**APZ42_022513 Mannanase in Daphnia magna**

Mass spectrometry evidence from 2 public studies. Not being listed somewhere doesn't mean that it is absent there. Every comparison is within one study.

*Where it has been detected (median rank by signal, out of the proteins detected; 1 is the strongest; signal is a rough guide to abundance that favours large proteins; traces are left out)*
gut: rank 730 of 5000 (1 study)
whole organism: rank 690 of 2300 (1 study)
whole body: rank 1200 of 4400 (1 study)